Title: Proteome of highly purified human blood platelets from healthy donors and critically ill COVID-19 patients (rows 1–451 of 902)

Platelets were isolated by density-gradient centrifugation from the venous blood of intensive-care COVID-19 patients, most of them ventilated and many on ECMO, and of age- and sex-matched healthy blood donors. Fractions were checked for leukocyte and plasma contamination before lysis. Platelets are anucleate fragments shed by megakaryocytes, so their protein content largely reflects what they inherited or took up from plasma. This page pools all donors and patients, including samples taken after transfer to a normal ward.

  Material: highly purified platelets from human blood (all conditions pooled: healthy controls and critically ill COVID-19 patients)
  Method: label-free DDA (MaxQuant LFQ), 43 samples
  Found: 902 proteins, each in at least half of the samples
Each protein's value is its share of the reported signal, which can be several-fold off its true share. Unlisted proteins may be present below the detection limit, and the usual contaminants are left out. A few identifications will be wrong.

rank	gene	protein name	share (%)	seen in
1	ACTG1/ACTB	Actin, cytoplasmic 2	39	43/43
2	PFN1	Profilin-1	2.7	43/43
3	PPBP	Platelet basic protein	2.2	43/43
4	MYL6	Myosin light polypeptide 6	1.6	43/43
5	FLNA	Filamin-A	1.6	43/43
6	GAPDH	Glyceraldehyde-3-phosphate dehydrogenase	1.2	43/43
7	TLN1	Talin-1	1.2	43/43
8	YWHAZ	14-3-3 protein zeta/delta	1.1	43/43
9	CFL1	Cofilin-1	1	43/43
10	TMSB4X	Thymosin beta-4	0.85	43/43
11	MYH9	Myosin-9	0.84	43/43
12	F13A1	Coagulation factor XIII A chain	0.76	43/43
13	TAGLN2	Transgelin-2	0.68	43/43
14	PLEK	Pleckstrin	0.68	43/43
15	ITGA2B	Integrin alpha-IIb	0.67	43/43
16	ALDOA	Fructose-bisphosphate aldolase A	0.66	43/43
17	TUBB1	Tubulin beta-1 chain	0.63	43/43
18	FERMT3	Fermitin family homolog 3	0.61	43/43
19	TUBA4A	Tubulin alpha-4A chain	0.57	43/43
20	ITGB3	Integrin beta-3	0.56	43/43
21	TPM4	Tropomyosin alpha-4 chain	0.56	43/43
22	THBS1	Thrombospondin-1	0.53	43/43
23	PPIA	Peptidyl-prolyl cis-trans isomerase A	0.53	43/43
24	PKM	Pyruvate kinase PKM	0.51	43/43
25	MYH14	Myosin-14	0.49	28/43
26	MYL12A/MYL12B	Myosin regulatory light chain 12A	0.49	43/43
27	TUBB	Tubulin beta chain	0.43	43/43
28	ACTN1	Alpha-actinin-1	0.42	43/43
29	VCL	Vinculin	0.39	43/43
30	GSN	Gelsolin	0.38	43/43
31	WDR1	WD repeat-containing protein 1	0.37	43/43
32	ZYX	Zyxin	0.33	43/43
33	PDLIM1	PDZ and LIM domain protein 1	0.33	43/43
34	CAVIN2	Caveolae-associated protein 2	0.32	43/43
35	CLIC1	Chloride intracellular channel protein 1	0.32	43/43
36	ITGA2	Integrin alpha-2	0.32	43/43
37	SH3BGRL3	SH3 domain-binding glutamic acid-rich-like protein 3	0.31	43/43
38	FGG	Fibrinogen gamma chain	0.28	43/43
39	LDHB	L-lactate dehydrogenase B chain	0.28	43/43
40	STOM	Stomatin	0.28	43/43
41	GP1BB	Platelet glycoprotein Ib beta chain	0.28	43/43
42	CALM3/CALM2/CALM1	Calmodulin-3	0.27	43/43
43	CAP1	Adenylyl cyclase-associated protein 1	0.27	43/43
44	ENO1	Alpha-enolase	0.26	43/43
45	RSU1	Ras suppressor protein 1	0.25	43/43
46	LIMS1	LIM and senescent cell antigen-like-containing domain protein 1	0.24	43/43
47	FGA	Fibrinogen alpha chain	0.24	43/43
48	MYL9	Myosin regulatory light polypeptide 9	0.24	43/43
49	PARVB	Beta-parvin	0.24	43/43
50	MTPN	Myotrophin	0.23	43/43
51	FGB	Fibrinogen beta chain	0.22	43/43
52	RAP1B/RAP1BL	Ras-related protein Rap-1b	0.22	43/43
53	PDIA3	Protein disulfide-isomerase A3	0.21	43/43
54	HSPB1	Heat shock protein beta-1	0.21	43/43
55	HSPA8	Heat shock cognate 71 kDa protein	0.21	43/43
56	CORO1C	Coronin-1C	0.21	43/43
57	GP1BA	Platelet glycoprotein Ib alpha chain	0.19	43/43
58	HBB	Hemoglobin subunit beta	0.19	40/43
59	CD9	CD9 antigen	0.19	43/43
60	TPM3	Tropomyosin alpha-3 chain	0.19	43/43
61	GSTO1	Glutathione S-transferase omega-1	0.19	43/43
62	CALR	Calreticulin	0.19	43/43
63	YWHAG	14-3-3 protein gamma	0.19	43/43
64	YWHAE	14-3-3 protein epsilon	0.19	43/43
65	HSPA5	Endoplasmic reticulum chaperone BiP	0.17	43/43
66	VASP	Vasodilator-stimulated phosphoprotein	0.17	43/43
67	PRDX6	Peroxiredoxin-6	0.17	43/43
68	YWHAH	14-3-3 protein eta	0.16	43/43
69	CSRP1	Cysteine and glycine-rich protein 1	0.16	43/43
70	ALDOC	Fructose-bisphosphate aldolase C	0.16	43/43
71	ARPC5	Actin-related protein 2/3 complex subunit 5	0.15	43/43
72	PGK1	Phosphoglycerate kinase 1	0.15	43/43
73	HSP90B1	Endoplasmin	0.15	43/43
74	GP9	Platelet glycoprotein IX	0.14	43/43
75	ARPC1B	Actin-related protein 2/3 complex subunit 1B	0.14	43/43
76	SOD2	Superoxide dismutase [Mn], mitochondrial	0.14	43/43
77	BIN2	Bridging integrator 2	0.14	43/43
78	GSTP1	Glutathione S-transferase P	0.14	43/43
79	ILK	Scaffold protein ILK	0.14	43/43
80	RAB11B/RAB11A	Ras-related protein Rab-11B	0.13	43/43
81	CAPZB	F-actin-capping protein subunit beta	0.13	43/43
82	ARHGDIB	Rho GDP-dissociation inhibitor 2	0.13	43/43
83	PF4	Platelet factor 4	0.13	43/43
84	CORO1A	Coronin-1A	0.13	43/43
85	RAB27B	Ras-related protein Rab-27B	0.13	43/43
86	FKBP1A	Peptidyl-prolyl cis-trans isomerase FKBP1A	0.13	43/43
87	TPM1	Tropomyosin alpha-1 chain	0.12	43/43
88	ACTR3	Actin-related protein 3	0.12	43/43
89	MSN	Moesin	0.12	43/43
90	LDHA	L-lactate dehydrogenase A chain	0.12	43/43
91	SLC2A3/SLC2A14	Solute carrier family 2, facilitated glucose transporter member 3	0.12	43/43
92	LGALSL	Galectin-related protein	0.12	43/43
93	HSP90AA1	Heat shock protein HSP 90-alpha	0.12	43/43
94	MMRN1	Multimerin-1	0.11	43/43
95	CALD1	Caldesmon	0.11	43/43
96	SNCA	Alpha-synuclein	0.11	43/43
97	CLU	Clusterin	0.11	43/43
98	FHL1	Four and a half LIM domains protein 1	0.11	43/43
99	BTK	Tyrosine-protein kinase BTK	0.11	43/43
100	COTL1	Coactosin-like protein	0.11	43/43
101	TPI1	Triosephosphate isomerase	0.1	43/43
102	ARHGDIA	Rho GDP-dissociation inhibitor 1	0.1	43/43
103	ATP5F1A	ATP synthase F(1) complex subunit alpha, mitochondrial	0.099	43/43
104	CAPN1	Calpain-1 catalytic subunit	0.098	43/43
105	PARK7	Parkinson disease protein 7	0.097	43/43
106	ARPC2	Actin-related protein 2/3 complex subunit 2	0.093	43/43
107	ARPC3	Actin-related protein 2/3 complex subunit 3	0.093	43/43
108	ARPC4	Actin-related protein 2/3 complex subunit 4	0.093	43/43
109	P4HB	Protein disulfide-isomerase	0.088	43/43
110	PPIB	Peptidyl-prolyl cis-trans isomerase B	0.087	43/43
111	CAPZA1	F-actin-capping protein subunit alpha-1	0.086	43/43
112	CYB5R3	NADH-cytochrome b5 reductase 3	0.084	43/43
113	ATP2A3	Sarcoplasmic/endoplasmic reticulum calcium ATPase 3	0.084	43/43
114	SERPINB1	Leukocyte elastase inhibitor	0.083	43/43
115	CD36	Platelet glycoprotein 4	0.082	43/43
116	LASP1	LIM and SH3 domain protein 1	0.081	43/43
117	ALB	Albumin	0.079	43/43
118	HSPD1	60 kDa heat shock protein, mitochondrial	0.078	43/43
119	PGD	6-phosphogluconate dehydrogenase, decarboxylating	0.078	43/43
120	SELP	P-selectin	0.078	43/43
121	VDAC3	Non-selective voltage-gated ion channel VDAC3	0.078	43/43
122	ATP5F1B	ATP synthase F(1) complex subunit beta, mitochondrial	0.078	43/43
123	MAPRE2	Microtubule-associated protein RP/EB family member 2	0.077	43/43
124	PDIA6	Protein disulfide-isomerase A6	0.077	43/43
125	TREML1	Trem-like transcript 1 protein	0.077	43/43
126	CA2	Carbonic anhydrase 2	0.077	43/43
127	CNN2	Calponin-2	0.076	43/43
128	RAB1B/RAB1C	Ras-related protein Rab-1B	0.075	43/43
129	RTN4	Reticulon-4	0.075	43/43
130	ACTR2	Actin-related protein 2	0.074	43/43
131	HLA-A	HLA class I histocompatibility antigen, A alpha chain	0.074	41/43
132	VCP	Transitional endoplasmic reticulum ATPase	0.072	43/43
133	NAP1L1	Nucleosome assembly protein 1-like 1	0.071	43/43
134	S100A4	Protein S100-A4	0.07	43/43
135	HSPA1B/HSPA1A	Heat shock 70 kDa protein 1B	0.069	43/43
136	HLA-B	HLA class I histocompatibility antigen, B alpha chain	0.068	43/43
137	EEF1A1/EEF1A1P5	Elongation factor 1-alpha 1	0.067	43/43
138	DBN1	Drebrin	0.066	43/43
139	MYL1/MYL3	Myosin light chain 1/3, skeletal muscle isoform	0.064	43/43
140	HBA1	Hemoglobin subunit alpha	0.063	41/43
141	CD47	Leukocyte surface antigen CD47	0.063	43/43
142	TUBA8	Tubulin alpha-8 chain	0.062	43/43
143	CANX	Calnexin	0.062	43/43
144	B2M	Beta-2-microglobulin	0.062	43/43
145	STXBP2	Syntaxin-binding protein 2	0.062	43/43
146	EEF1G	Elongation factor 1-gamma	0.062	43/43
147	TIMP1	Metalloproteinase inhibitor 1	0.061	40/43
148	CTTN	Src substrate cortactin	0.06	43/43
149	SLC25A3	Solute carrier family 25 member 3	0.06	42/43
150	HSP90AB1	Heat shock protein HSP 90-beta	0.059	43/43
151	SEPTIN7	Septin-7	0.059	43/43
152	SND1	Staphylococcal nuclease domain-containing protein 1	0.058	43/43
153	PPIF	Peptidyl-prolyl cis-trans isomerase F, mitochondrial	0.057	43/43
154	ITGB1	Integrin beta-1	0.057	43/43
155	SH3BGRL	Adapter SH3BGRL	0.057	43/43
156	CLTC	Clathrin heavy chain 1	0.056	43/43
157	YWHAQ	14-3-3 protein theta	0.056	43/43
158	GNAI2	Guanine nucleotide-binding protein G(i) subunit alpha-2	0.056	43/43
159	CDC42	Cell division control protein 42 homolog	0.056	42/43
160	SRC	Proto-oncogene tyrosine-protein kinase Src	0.055	43/43
161	YWHAB	14-3-3 protein beta/alpha	0.055	43/43
162	DSTN	Destrin	0.055	32/43
163	ACTN4	Alpha-actinin-4	0.055	43/43
164	PECAM1	Platelet endothelial cell adhesion molecule	0.054	43/43
165	DBNL	Drebrin-like protein	0.054	43/43
166	LTBP1	Latent-transforming growth factor beta-binding protein 1	0.054	43/43
167	TALDO1	Transaldolase	0.054	43/43
168	RAB7A	Ras-related protein Rab-7a	0.053	43/43
169	IDH2	Isocitrate dehydrogenase [NADP], mitochondrial	0.05	43/43
170	ARL6IP5	PRA1 family protein 3	0.05	43/43
171	ALOX12	Polyunsaturated fatty acid lipoxygenase ALOX12	0.049	43/43
172	UNC13D	Protein unc-13 homolog D	0.049	43/43
173	NEXN	Nexilin	0.048	43/43
174	HSPE1	10 kDa heat shock protein, mitochondrial	0.047	43/43
175	FYB1	FYN-binding protein 1	0.047	43/43
176	GRB2	Growth factor receptor-bound protein 2	0.047	43/43
177	ERP44	Endoplasmic reticulum resident protein 44	0.047	43/43
178	SOD1	Superoxide dismutase [Cu-Zn]	0.046	43/43
179	RAB1A	Ras-related protein Rab-1A	0.046	40/43
180	CAT	Catalase	0.046	43/43
181	CAPZA2	F-actin-capping protein subunit alpha-2	0.046	43/43
182	SEPTIN6	Septin-6	0.046	43/43
183	MPIG6B	Megakaryocyte and platelet inhibitory receptor G6b	0.046	43/43
184	ARF1/ARF3	ADP-ribosylation factor 1	0.045	43/43
185	HLA-C	HLA class I histocompatibility antigen, C alpha chain	0.045	38/43
186	PTGS1	Prostaglandin G/H synthase 1	0.045	43/43
187	GDI1	Rab GDP dissociation inhibitor alpha	0.044	43/43
188	EHD3	EH domain-containing protein 3	0.044	43/43
189	TWF2	Twinfilin-2	0.044	43/43
190	CCT8	T-complex protein 1 subunit theta	0.044	43/43
191	EEF1B2	Elongation factor 1-beta	0.044	43/43
192	RAB14	Ras-related protein Rab-14	0.043	43/43
193	RAN	GTP-binding nuclear protein Ran	0.043	43/43
194	MANF	Mesencephalic astrocyte-derived neurotrophic factor	0.042	43/43
195	ACTR1A	Alpha-centractin	0.041	43/43
196	UBA52/RPS27A/UBB/…	Ubiquitin-ribosomal protein eL40 fusion protein	0.041	43/43
197	GANAB	Neutral alpha-glucosidase AB	0.041	43/43
198	PDIA4	Protein disulfide-isomerase A4	0.041	43/43
199	TBXAS1	Thromboxane-A synthase	0.041	43/43
200	G6PD	Glucose-6-phosphate 1-dehydrogenase	0.04	43/43
201	PRDX5	Peroxiredoxin-5, mitochondrial	0.04	43/43
202	GPI	Glucose-6-phosphate isomerase	0.04	43/43
203	SKAP2	Src kinase-associated phosphoprotein 2	0.04	43/43
204	GMFG	Glia maturation factor gamma	0.04	43/43
205	GPX1	Glutathione peroxidase 1	0.039	43/43
206	PTPN6	Tyrosine-protein phosphatase non-receptor type 6	0.039	43/43
207	SPARC	SPARC	0.039	43/43
208	TXN	Thioredoxin	0.039	43/43
209	PGAM1	Phosphoglycerate mutase 1	0.039	43/43
210	VDAC1	Non-selective voltage-gated ion channel VDAC1	0.039	43/43
211	SNAP23	Synaptosomal-associated protein 23	0.039	43/43
212	MDH2	Malate dehydrogenase, mitochondrial	0.039	43/43
213	TGFB1	Transforming growth factor beta-1 proprotein	0.038	43/43
214	MLEC	Malectin	0.038	43/43
215	CCT4	T-complex protein 1 subunit delta	0.038	43/43
216	GP5	Platelet glycoprotein V	0.038	43/43
217	TKT	Transketolase	0.038	43/43
218	TUBA1C	Tubulin alpha-1C chain	0.038	43/43
219	GNB1	Guanine nucleotide-binding protein G(I)/G(S)/G(T) subunit beta-1	0.038	43/43
220	ARHGAP1	Rho GTPase-activating protein 1	0.037	43/43
221	DNM1L	Dynamin-1-like protein	0.037	43/43
222	CCT2	T-complex protein 1 subunit beta	0.037	43/43
223	PRKCSH	Glucosidase 2 subunit beta	0.037	43/43
224	IGHG1	Immunoglobulin gamma-1 heavy chain	0.037	41/43
225	MYLK	Myosin light chain kinase, smooth muscle	0.036	43/43
226	PNP	Purine nucleoside phosphorylase	0.035	43/43
227	SH3BGRL2	SH3 domain-binding glutamic acid-rich-like protein 2	0.035	43/43
228	PDLIM7	PDZ and LIM domain protein 7	0.035	43/43
229	ENDOD1	Endonuclease domain-containing 1 protein	0.035	43/43
230	MTHFD1	C-1-tetrahydrofolate synthase, cytoplasmic	0.035	43/43
231	PSMA5	Proteasome subunit alpha type-5	0.034	43/43
232	TGFB1I1	Transforming growth factor beta-1-induced transcript 1 protein	0.034	43/43
233	VDAC2	Non-selective voltage-gated ion channel VDAC2	0.034	43/43
234	GSR	Glutathione reductase, mitochondrial	0.034	43/43
235	PCMT1	Protein-L-isoaspartate(D-aspartate) O-methyltransferase	0.034	43/43
236	HK1	Hexokinase-1	0.034	43/43
237	TMOD3	Tropomodulin-3	0.034	43/43
238	APRT	Adenine phosphoribosyltransferase	0.034	43/43
239	RTN3	Reticulon-3	0.033	31/43
240	HSD17B4	Peroxisomal multifunctional enzyme type 2	0.033	43/43
241	MDH1	Malate dehydrogenase, cytoplasmic	0.033	43/43
242	NME2/NME2P1	Nucleoside diphosphate kinase B	0.033	42/43
243	TCP1	T-complex protein 1 subunit alpha	0.033	43/43
244	GDI2	Rab GDP dissociation inhibitor beta	0.033	43/43
245	EPS15L1	Epidermal growth factor receptor substrate 15-like 1	0.033	42/43
246	PRDX1	Peroxiredoxin-1	0.033	43/43
247	NRGN	Neurogranin	0.033	37/43
248	ME2	NAD-dependent malic enzyme, mitochondrial	0.032	43/43
249	SEPTIN2	Septin-2	0.032	43/43
250	TBCA	Tubulin-specific chaperone A	0.032	43/43
251	MAPRE1	Microtubule-associated protein RP/EB family member 1	0.032	43/43
252	SYTL4	Synaptotagmin-like protein 4	0.032	43/43
253	MYDGF	Myeloid-derived growth factor	0.031	43/43
254	NHERF1	Na(+)/H(+) exchange regulatory cofactor NHE-RF1	0.031	43/43
255	ACAP1	Arf-GAP with coiled-coil, ANK repeat and PH domain-containing protein 1	0.031	25/43
256	PACSIN2	Protein kinase C and casein kinase substrate in neurons protein 2	0.031	43/43
257	DENND3	DENN domain-containing protein 3	0.031	34/43
258	HPSE	Heparanase	0.031	43/43
259	CD84	SLAM family member 5	0.031	43/43
260	PGM1	Phosphoglucomutase-1	0.03	43/43
261	DUSP3	Dual specificity protein phosphatase 3	0.03	43/43
262	CCT3	T-complex protein 1 subunit gamma	0.03	43/43
263	PRKAR1A	cAMP-dependent protein kinase type I-alpha regulatory subunit	0.03	43/43
264	CCT6A	T-complex protein 1 subunit zeta	0.029	43/43
265	ST13/ST13P5/ST13P4	Hsc70-interacting protein	0.029	30/43
266	RDH11	Retinol dehydrogenase 11	0.029	43/43
267	CYCS	Cytochrome c	0.029	43/43
268	ESAM	Endothelial cell-selective adhesion molecule	0.029	43/43
269	PRDX3	Thioredoxin-dependent peroxide reductase, mitochondrial	0.029	43/43
270	DIAPH1	Protein diaphanous homolog 1	0.029	43/43
271	COX5B	Cytochrome c oxidase subunit 5B, mitochondrial	0.029	42/43
272	STIP1	Stress-induced-phosphoprotein 1	0.029	43/43
273	VWF	von Willebrand factor	0.029	43/43
274	PYGB	Glycogen phosphorylase, brain form	0.028	43/43
275	EEF1D	Elongation factor 1-delta	0.028	43/43
276	ATP5PF	ATP synthase peripheral stalk subunit F6, mitochondrial	0.028	42/43
277	RAB10	Ras-related protein Rab-10	0.028	43/43
278	CS	Citrate synthase, mitochondrial	0.028	43/43
279	F5	Coagulation factor V	0.028	43/43
280	AK2	Adenylate kinase 2, mitochondrial	0.028	43/43
281	STX7	Syntaxin-7	0.027	43/43
282	F11R	Junctional adhesion molecule A	0.027	43/43
283	GNAQ	Guanine nucleotide-binding protein G(q) subunit alpha	0.027	43/43
284	KIF2A	Kinesin-like protein KIF2A	0.026	43/43
285	GP6	Platelet glycoprotein VI	0.026	43/43
286	DMTN	Dematin	0.026	43/43
287	CRKL	Crk-like protein	0.026	43/43
288	ATP5PO	ATP synthase peripheral stalk subunit OSCP, mitochondrial	0.026	43/43
289	TXNL1	Thioredoxin-like protein 1	0.026	43/43
290	RNH1	Ribonuclease inhibitor	0.026	43/43
291	IQGAP2	Ras GTPase-activating-like protein IQGAP2	0.026	43/43
292	PFKP	ATP-dependent 6-phosphofructokinase, platelet type	0.026	43/43
293	CORO1B	Coronin-1B	0.026	43/43
294	CCL5	C-C motif chemokine 5	0.026	43/43
295	ERP29	Endoplasmic reticulum resident protein 29	0.026	43/43
296	UBE2L3	Ubiquitin-conjugating enzyme E2 L3	0.025	43/43
297	EHD1	EH domain-containing protein 1	0.025	43/43
298	ALAD	Delta-aminolevulinic acid dehydratase	0.025	43/43
299	LCP2	Lymphocyte cytosolic protein 2	0.025	43/43
300	RAC2	Ras-related C3 botulinum toxin substrate 2	0.025	41/43
301	UBA1	Ubiquitin-like modifier-activating enzyme 1	0.025	43/43
302	WDR44	WD repeat-containing protein 44	0.025	43/43
303	HINT1	Adenosine 5'-monophosphoramidase HINT1	0.025	43/43
304	ITGA6	Integrin alpha-6	0.025	43/43
305	ATP2A2	Sarcoplasmic/endoplasmic reticulum calcium ATPase 2	0.025	43/43
306	ABI1	Abl interactor 1	0.024	43/43
307	PSTPIP2	Proline-serine-threonine phosphatase-interacting protein 2	0.024	43/43
308	NUCB1	Nucleobindin-1	0.024	43/43
309	PPP1CA/PPP1CC	Serine/threonine-protein phosphatase PP1-alpha catalytic subunit	0.024	43/43
310	HYOU1	Hypoxia up-regulated protein 1	0.024	43/43
311	ATP5ME	ATP synthase F(0) complex subunit e, mitochondrial	0.024	43/43
312	ATP5F1D	ATP synthase F(1) complex subunit delta, mitochondrial	0.024	43/43
313	LY6G6F	Lymphocyte antigen 6 complex locus protein G6f	0.024	36/43
314	PRDX4	Peroxiredoxin-4	0.024	43/43
315	TYMP	Thymidine phosphorylase	0.024	43/43
316	PCBP1	Poly(rC)-binding protein 1	0.024	43/43
317	USP14	Ubiquitin carboxyl-terminal hydrolase 14	0.024	43/43
318	RTN1	Reticulon-1	0.024	43/43
319	INF2	Inverted formin-2	0.024	43/43
320	UBASH3B	Ubiquitin-associated and SH3 domain-containing protein B	0.023	43/43
321	NAPA	Alpha-soluble NSF attachment protein	0.023	43/43
322	PSMA6	Proteasome subunit alpha type-6	0.023	43/43
323	ATP5PD	ATP synthase peripheral stalk subunit d, mitochondrial	0.023	43/43
324	TST	Thiosulfate sulfurtransferase	0.023	43/43
325	CCT5	T-complex protein 1 subunit epsilon	0.023	43/43
326	MPP1	55 kDa erythrocyte membrane protein	0.023	43/43
327	EMILIN1	EMILIN-1	0.023	43/43
328	EIF5A/EIF5AL1/EIF5A2	Eukaryotic translation initiation factor 5A-1	0.023	43/43
329	PSMA7	Proteasome subunit alpha type-7	0.023	43/43
330	PPM1F	Protein phosphatase 1F	0.023	43/43
331	SRI	Sorcin	0.023	43/43
332	PDCD10	Programmed cell death protein 10	0.023	43/43
333	SLC25A5	ADP/ATP translocase 2	0.022	43/43
334	SEPTIN11	Septin-11	0.022	43/43
335	KPNB1	Importin subunit beta-1	0.022	43/43
336	PSMA1	Proteasome subunit alpha type-1	0.022	43/43
337	PDLIM5	PDZ and LIM domain protein 5	0.022	43/43
338	CCT7	T-complex protein 1 subunit eta	0.022	43/43
339	PTPN12	Tyrosine-protein phosphatase non-receptor type 12	0.022	43/43
340	STAT3	Signal transducer and activator of transcription 3	0.022	43/43
341	HSPA9	Stress-70 protein, mitochondrial	0.022	43/43
342	PDE5A	cGMP-specific 3',5'-cyclic phosphodiesterase	0.022	43/43
343	TPT1	Translationally-controlled tumor protein	0.022	39/43
344	STX11	Syntaxin-11	0.022	43/43
345	PEBP1	Phosphatidylethanolamine-binding protein 1	0.021	43/43
346	MAOB	Amine oxidase [flavin-containing] B	0.021	43/43
347	DPYSL2	Dihydropyrimidinase-related protein 2	0.021	43/43
348	RGS18	Regulator of G-protein signaling 18	0.021	42/43
349	CDV3	Protein CDV3 homolog	0.021	43/43
350	IGKC	Immunoglobulin kappa constant	0.021	43/43
351	GRAP2	GRB2-related adapter protein 2	0.021	43/43
352	ROCK2	Rho-associated protein kinase 2	0.021	43/43
353	M6PR	Cation-dependent mannose-6-phosphate receptor	0.021	43/43
354	PA2G4	Proliferation-associated protein 2G4	0.021	43/43
355	FAH	Fumarylacetoacetase	0.021	40/43
356	ARHGAP6	Rho GTPase-activating protein 6	0.02	43/43
357	SERPINB6	Serpin B6	0.02	43/43
358	DARS1	Aspartate--tRNA ligase, cytoplasmic	0.02	43/43
359	CAPNS1	Calpain small subunit 1	0.02	43/43
360	RGS10	Regulator of G-protein signaling 10	0.02	43/43
361	VAPA	Vesicle-associated membrane protein-associated protein A	0.02	43/43
362	STK24	Serine/threonine-protein kinase 24	0.02	43/43
363	AKR7A2	Aflatoxin B1 aldehyde reductase member 2	0.02	43/43
364	CSK	Tyrosine-protein kinase CSK	0.02	43/43
365	TUFM	Elongation factor Tu, mitochondrial	0.02	43/43
366	ARHGAP45	Rho GTPase-activating protein 45	0.02	43/43
367	MIF	Macrophage migration inhibitory factor	0.02	41/43
368	LGALS1	Galectin-1	0.02	36/43
369	PAFAH1B1	Platelet-activating factor acetylhydrolase IB subunit beta	0.02	43/43
370	CLIC4	Chloride intracellular channel protein 4	0.02	43/43
371	PGRMC1	Membrane-associated progesterone receptor component 1	0.02	42/43
372	PPP2R1A	Serine/threonine-protein phosphatase 2A 65 kDa regulatory subunit A alpha isoform	0.02	43/43
373	CTSD	Cathepsin D	0.02	40/43
374	CDC37	Hsp90 co-chaperone Cdc37	0.02	43/43
375	PRKAR2B	cAMP-dependent protein kinase type II-beta regulatory subunit	0.019	43/43
376	ACO2	Aconitate hydratase, mitochondrial	0.019	43/43
377	ACP1	Low molecular weight phosphotyrosine protein phosphatase	0.019	40/43
378	STIM1	Stromal interaction molecule 1	0.019	43/43
379	HADHB	Trifunctional enzyme subunit beta, mitochondrial	0.019	43/43
380	RPN1	Dolichyl-diphosphooligosaccharide--protein glycosyltransferase subunit 1	0.019	43/43
381	TMX1	Thioredoxin-related transmembrane protein 1	0.019	43/43
382	TPP1	Tripeptidyl-peptidase 1	0.019	43/43
383	GPD2	Glycerol-3-phosphate dehydrogenase, mitochondrial	0.019	43/43
384	PIP4K2A	Phosphatidylinositol 5-phosphate 4-kinase type-2 alpha	0.019	42/43
385	HINT2	Adenosine 5'-monophosphoramidase HINT2	0.019	43/43
386	LYPLA1	Acyl-protein thioesterase 1	0.019	43/43
387	KALRN	Kalirin	0.019	43/43
388	RAC1/RAC3	Ras-related C3 botulinum toxin substrate 1	0.019	43/43
389	UGP2	UTP--glucose-1-phosphate uridylyltransferase	0.019	43/43
390	ATP6V1A	V-type proton ATPase catalytic subunit A	0.018	43/43
391	UBE2N/UBE2NL	Ubiquitin-conjugating enzyme E2 N	0.018	43/43
392	RAB8A	Ras-related protein Rab-8A	0.018	43/43
393	ANXA7	Annexin A7	0.018	43/43
394	PGLS	6-phosphogluconolactonase	0.018	43/43
395	PDIA5	Protein disulfide-isomerase A5	0.018	38/43
396	DDOST	Dolichyl-diphosphooligosaccharide--protein glycosyltransferase 48 kDa subunit	0.018	43/43
397	NID1	Nidogen-1	0.018	43/43
398	RPN2	Dolichyl-diphosphooligosaccharide--protein glycosyltransferase subunit 2	0.018	43/43
399	ENO2	Gamma-enolase	0.018	42/43
400	COX6B1	Cytochrome c oxidase subunit 6B1	0.018	34/43
401	RASA3	Ras GTPase-activating protein 3	0.018	43/43
402	ARHGAP18	Rho GTPase-activating protein 18	0.018	43/43
403	SEPTIN5	Septin-5	0.018	43/43
404	UBA7	Ubiquitin-like modifier-activating enzyme 7	0.018	43/43
405	HADHA	Trifunctional enzyme subunit alpha, mitochondrial	0.018	43/43
406	GSTK1	Glutathione S-transferase kappa 1	0.018	43/43
407	FHOD1	FH1/FH2 domain-containing protein 1	0.018	43/43
408	FASN	Fatty acid synthase	0.018	43/43
409	CTSA	Lysosomal protective protein	0.018	40/43
410	PTPRJ	Receptor-type tyrosine-protein phosphatase eta	0.018	43/43
411	CASS4	Cas scaffolding protein family member 4	0.018	43/43
412	PSME1	Proteasome activator complex subunit 1	0.018	43/43
413	DOK2	Docking protein 2	0.017	43/43
414	PRKCB	Protein kinase C beta type	0.017	43/43
415	AP1B1	AP-1 complex subunit beta-1	0.017	43/43
416	GNG11/GNGT2	Guanine nucleotide-binding protein G(I)/G(S)/G(O) subunit gamma-11	0.017	43/43
417	ARRB1	Beta-arrestin-1	0.017	43/43
418	ARF4	ADP-ribosylation factor 4	0.017	43/43
419	CMPK1	UMP-CMP kinase	0.017	43/43
420	LRRFIP2	Leucine-rich repeat flightless-interacting protein 2	0.017	43/43
421	CYFIP1	Cytoplasmic FMR1-interacting protein 1	0.017	43/43
422	FN3K	Fructosamine-3-kinase	0.017	34/43
423	MGLL	Monoglyceride lipase	0.017	43/43
424	DECR1	2,4-dienoyl-CoA reductase [(3E)-enoyl-CoA-producing], mitochondrial	0.017	43/43
425	TJP2	Tight junction protein 2	0.017	43/43
426	DCTN2	Dynactin subunit 2	0.017	43/43
427	PDCD6IP	Programmed cell death 6-interacting protein	0.017	43/43
428	CALU	Calumenin	0.017	41/43
429	EIF4A1	Eukaryotic initiation factor 4A-I	0.017	42/43
430	AMPD2	AMP deaminase 2	0.017	43/43
431	NNT	NAD(P) transhydrogenase, mitochondrial	0.017	43/43
432	COX4I1	Cytochrome c oxidase subunit 4 isoform 1, mitochondrial	0.016	43/43
433	METAP2	Methionine aminopeptidase 2	0.016	24/43
434	ETFB	Electron transfer flavoprotein subunit beta	0.016	41/43
435	SCAMP2	Secretory carrier-associated membrane protein 2	0.016	41/43
436	ESD	S-formylglutathione hydrolase	0.016	43/43
437	FH	Fumarate hydratase, mitochondrial	0.016	43/43
438	STRAP	Serine-threonine kinase receptor-associated protein	0.016	43/43
439	AK1	Adenylate kinase isoenzyme 1	0.016	43/43
440	SACM1L	Phosphatidylinositol-3-phosphatase SAC1	0.016	43/43
441	NUTF2	Nuclear transport factor 2	0.016	24/43
442	ADAM10	Disintegrin and metalloproteinase domain-containing protein 10	0.016	43/43
443	SULT1A4/SULT1A3	Sulfotransferase 1A4	0.016	43/43
444	WIPF1	WAS/WASL-interacting protein family member 1	0.016	43/43
445	IDH1	Isocitrate dehydrogenase [NADP] cytoplasmic	0.016	43/43
446	CLTA	Clathrin light chain A	0.016	39/43
447	DOK3	Docking protein 3	0.016	43/43
448	SERPINB9	Serpin B9	0.016	43/43
449	ESYT1	Extended synaptotagmin-1	0.016	43/43
450	SNX3	Sorting nexin-3	0.016	42/43
451	PPM1A	Protein phosphatase 1A	0.016	42/43

The most abundant proteins are cytoskeletal (cytoplasmic actin, profilin-1, filamin-A, talin-1, myosin-9) together with platelet-specific markers such as platelet basic protein, integrin alpha-IIb and beta-3, tubulin beta-1, glycoprotein Ib beta and coagulation factor XIII A. Fibrinogen chains appear high because platelets store fibrinogen in their alpha granules. Values are each protein's share of the summed intensity, not absolute amounts. The normal-ward samples are repeat draws from patients already sampled in intensive care, so there are fewer individuals than samples. The pool mixes healthy and severely ill donors, and all patients were male.